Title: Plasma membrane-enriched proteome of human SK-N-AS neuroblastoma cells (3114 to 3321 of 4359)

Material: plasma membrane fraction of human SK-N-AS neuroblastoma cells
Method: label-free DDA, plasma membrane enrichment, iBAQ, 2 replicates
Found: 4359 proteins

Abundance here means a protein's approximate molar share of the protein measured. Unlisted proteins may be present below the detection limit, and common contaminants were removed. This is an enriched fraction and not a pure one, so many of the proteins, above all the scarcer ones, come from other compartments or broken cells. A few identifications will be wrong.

rank	symbol	protein id	abundance (ppm)	found in
3114	VPS33A	Q96AX1	7.3	2/2
3115	PIK3C2A	O00443	7.3	2/2
3116	SRP54	P61011	7.3	2/2
3117	PIP4K2B	P78356	7.3	1/2
3118	SRRT	Q9BXP5	7.3	2/2
3119	PLEKHH3	Q7Z736	7.3	2/2
3120	NIT2	Q9NQR4	7.3	2/2
3121	EMB	Q6PCB8	7.3	1/2
3122	PRMT5	O14744	7.3	2/2
3123	NMT1	P30419	7.3	2/2
3124	EPHB2	P29323	7.2	2/2
3125	CNST	Q6PJW8	7.2	2/2
3126	GTF2H3	Q13889	7.2	1/2
3127	ROCK1	Q13464	7.2	2/2
3128	ANKFY1	Q9P2R3	7.2	2/2
3129	DPP7	Q9UHL4	7.2	2/2
3130	FUCA2	Q9BTY2	7.2	1/2
3131	TARS2	Q9BW92	7.2	2/2
3132	SLC35C1	Q96A29	7.2	2/2
3133	AGPAT3	Q9NRZ7	7.2	1/2
3134	ADSL	P30566	7.1	2/2
3135	GALNT13	Q8IUC8	7.1	2/2
3136	DDB1	Q16531	7.1	2/2
3137	SLC50A1	Q9BRV3	7.1	1/2
3138	TNFAIP2	Q03169	7.1	2/2
3139	PRKAG2	Q9UGJ0	7.1	2/2
3140	UBLCP1	Q8WVY7	7.1	2/2
3141	USP46	P62068	7.1	2/2
3142	TPP2	P29144	7.1	2/2
3143	OSTF1	Q92882	7	1/2
3144	PAK2	Q13177	7	2/2
3145	FAM234B	A2RU67	7	2/2
3146	SCO2	O43819	7	1/2
3147	GALE	Q14376	7	2/2
3148	PAIP1	Q9H074	7	2/2
3149	RPS6KA3	P51812	7	2/2
3150	PRR11	Q96HE9	7	1/2
3151	MEIS1/MEIS2	O00470	6.9	2/2
3152	FTH1	P02794	6.9	1/2
3153	GMPR2	Q9P2T1	6.9	1/2
3154	EIF2S2	P20042	6.9	2/2
3155	AP1G2	O75843	6.9	1/2
3156	UTP18	Q9Y5J1	6.9	2/2
3157	PGAP6	Q9HCN3	6.9	2/2
3158	MSH2	P43246	6.9	2/2
3159	VPS25	Q9BRG1	6.9	2/2
3160	SERPINE1	P05121	6.9	2/2
3161	TCEA1	P23193	6.9	1/2
3162	CUL5	Q93034	6.8	2/2
3163	SLC2A8	Q9NY64	6.8	2/2
3164	TCOF1	Q13428	6.8	2/2
3165	TTI1	O43156	6.8	2/2
3166	IMPA2	O14732	6.8	1/2
3167	ATAT1	Q5SQI0	6.8	2/2
3168	SPATS2L	Q9NUQ6	6.8	2/2
3169	LRCH2	Q5VUJ6	6.8	2/2
3170	CNBP	P62633	6.7	2/2
3171	CNOT2	Q9NZN8	6.7	1/2
3172	ZNF207	O43670	6.7	1/2
3173	PPP2R5E	Q16537	6.7	2/2
3174	NIBAN1	Q9BZQ8	6.7	2/2
3175	ZDHHC7	Q9NXF8	6.7	1/2
3176	COPS5	Q92905	6.7	1/2
3177	STAG2	Q8N3U4	6.7	2/2
3178	CDH11	P55287	6.7	2/2
3179	SLC19A3	Q9BZV2	6.7	1/2
3180	COG2	Q14746	6.7	2/2
3181	CTCF	P49711	6.7	2/2
3182	NUBP2	Q9Y5Y2	6.6	2/2
3183	EEFSEC	P57772	6.6	2/2
3184	AKAP12	Q02952	6.6	2/2
3185	KIAA0319L	Q8IZA0	6.6	2/2
3186	SUPV3L1	Q8IYB8	6.6	2/2
3187	UCK2	Q9BZX2	6.6	1/2
3188	BDH2	Q9BUT1	6.6	1/2
3189	ICAM1	P05362	6.6	2/2
3190	MRM3	Q9HC36	6.6	2/2
3191	KRI1	Q8N9T8	6.6	2/2
3192	GPAT3	Q53EU6	6.5	2/2
3193	UTP14A	Q9BVJ6	6.5	2/2
3194	GALNT10	Q86SR1	6.5	2/2
3195	NME7	Q9Y5B8	6.5	1/2
3196	WDR12	Q9GZL7	6.5	1/2
3197	DBT	P11182	6.5	2/2
3198	OMA1	Q96E52	6.5	2/2
3199	TAOK1	Q7L7X3	6.5	2/2
3200	HDAC1	Q13547	6.5	2/2
3201	ABI2	Q9NYB9	6.5	2/2
3202	CORO2A	Q92828	6.5	2/2
3203	ITGA8	P53708	6.5	2/2
3204	SNRNP40	Q96DI7	6.5	1/2
3205	RIPOR1	Q6ZS17	6.5	2/2
3206	DNMT1	P26358	6.5	2/2
3207	PCMT1	P22061	6.5	2/2
3208	ADAMTS4	O75173	6.4	2/2
3209	BMS1	Q14692	6.4	2/2
3210	WDR43	Q15061	6.4	2/2
3211	MKRN2	Q9H000	6.4	1/2
3212	TNFRSF19	Q9NS68	6.4	2/2
3213	JAKMIP1	Q96N16	6.4	1/2
3214	TRMT61A	Q96FX7	6.4	2/2
3215	COMMD8	Q9NX08	6.4	1/2
3216	POLR1G	O15446	6.4	1/2
3217	FAM167A	Q96KS9	6.4	1/2
3218	CAP2	P40123	6.4	2/2
3219	XYLT2	Q9H1B5	6.4	2/2
3220	FAM136A	Q96C01	6.4	2/2
3221	MCUB	Q9NWR8	6.4	1/2
3222	PAF1	Q8N7H5	6.4	1/2
3223	GNL2	Q13823	6.3	2/2
3224	INSR	P06213	6.3	2/2
3225	VRK1	Q99986	6.3	2/2
3226	RAB3GAP1	Q15042	6.3	2/2
3227	MLST8	Q9BVC4	6.3	2/2
3228	GNA12	Q03113	6.3	2/2
3229	TNPO2	O14787	6.3	2/2
3230	HYCC2	Q8IXS8	6.3	2/2
3231	REXO4	Q9GZR2	6.3	1/2
3232	DHDDS	Q86SQ9	6.3	1/2
3233	USP5	P45974	6.3	2/2
3234	RUFY1	Q96T51	6.3	2/2
3235	EIF4G2	P78344	6.3	2/2
3236	PKN2	Q16513	6.3	2/2
3237	TLCD4	Q96MV1	6.3	1/2
3238	PAIP2	Q9BPZ3	6.2	1/2
3239	PELP1	Q8IZL8	6.2	2/2
3240	NAA15	Q9BXJ9	6.2	2/2
3241	RPRD1B	Q9NQG5	6.2	2/2
3242	NRBP1	Q9UHY1	6.2	1/2
3243	TBC1D15	Q8TC07	6.1	2/2
3244	USP14	P54578	6.1	2/2
3245	ABHD17A	Q96GS6	6.1	1/2
3246	GATAD2A	Q86YP4	6.1	1/2
3247	RBM17	Q96I25	6.1	2/2
3248	IPO4	Q8TEX9	6.1	2/2
3249	USP33	Q8TEY7	6.1	2/2
3250	ARHGEF40	Q8TER5	6.1	2/2
3251	POLR2I	P36954	6.1	1/2
3252	GNPTAB	Q3T906	6.1	2/2
3253	TPR	P12270	6.1	2/2
3254	NSFL1C	Q9UNZ2	6	1/2
3255	STAM2	O75886	6	1/2
3256	ANGEL1	Q9UNK9	6	2/2
3257	ANKRD50	Q9ULJ7	6	2/2
3258	CLCN4	P51793	6	2/2
3259	CPPED1	Q9BRF8	6	2/2
3260	RO60	P10155	6	2/2
3261	TAPT1	Q6NXT6	6	2/2
3262	SCFD2	Q8WU76	6	2/2
3263	DUSP3	P51452	6	1/2
3264	FZD2	Q14332	6	1/2
3265	PNMA2	Q9UL42	6	2/2
3266	KIF23	Q02241	6	2/2
3267	SLC27A1	Q6PCB7	6	2/2
3268	FARP2	O94887	6	2/2
3269	STRN	O43815	5.9	2/2
3270	NUP54	Q7Z3B4	5.9	2/2
3271	STXBP5	Q5T5C0	5.9	2/2
3272	GRHPR	Q9UBQ7	5.9	1/2
3273	TOR2A	Q5JU69	5.9	2/2
3274	YRDC	Q86U90	5.9	1/2
3275	PCNX3	Q9H6A9	5.9	2/2
3276	EIF5B	O60841	5.9	2/2
3277	MLF2	Q15773	5.8	1/2
3278	KLC2	Q9H0B6	5.8	2/2
3279	ATP6V1G2	O95670	5.8	1/2
3280	MAGEC2	Q9UBF1	5.8	2/2
3281	SRSF6	Q13247	5.8	1/2
3282	DOCK8	Q8NF50	5.8	1/2
3283	ARFGAP1	Q8N6T3	5.8	2/2
3284	UHRF1	Q96T88	5.8	1/2
3285	HIBCH	Q6NVY1	5.8	2/2
3286	C17orf75	Q9HAS0	5.8	2/2
3287	PKMYT1	Q99640	5.8	2/2
3288	TRIP4	Q15650	5.8	2/2
3289	AVL9	Q8NBF6	5.8	2/2
3290	SARNP	P82979	5.8	2/2
3291	MAP7D1	Q3KQU3	5.8	2/2
3292	ACTR1B	P42025	5.7	1/2
3293	RBM34	P42696	5.7	2/2
3294	MAK16	Q9BXY0	5.7	2/2
3295	GMEB2	Q9UKD1	5.7	2/2
3296	PDS5B	Q9NTI5	5.7	2/2
3297	SYAP1	Q96A49	5.7	2/2
3298	RAB3GAP2	Q9H2M9	5.7	2/2
3299	ELP3	Q9H9T3	5.7	2/2
3300	PML	P29590	5.7	2/2
3301	MRPS28	Q9Y2Q9	5.7	1/2
3302	GLOD4	Q9HC38	5.7	2/2
3303	PIGO	Q8TEQ8	5.7	1/2
3304	PRKCI	P41743	5.7	1/2
3305	THRAP3	Q9Y2W1	5.7	2/2
3306	CERT1	Q9Y5P4	5.6	2/2
3307	SEMA4B	Q9NPR2	5.6	1/2
3308	RECK	O95980	5.6	2/2
3309	RNF114	Q9Y508	5.6	1/2
3310	UNC5B	Q8IZJ1	5.6	2/2
3311	WDR3	Q9UNX4	5.6	2/2
3312	PTPRJ	Q12913	5.6	2/2
3313	ANKIB1	Q9P2G1	5.6	2/2
3314	DPF2	Q92785	5.6	1/2
3315	GRK6	P43250	5.6	2/2
3316	FZD6	O60353	5.6	2/2
3317	UBQLN4	Q9NRR5	5.6	2/2
3318	RPP40	O75818	5.6	2/2
3319	DOCK6	Q96HP0	5.6	2/2
3320	EXTL3	O43909	5.6	2/2
3321	GTF2H4	Q92759	5.5	2/2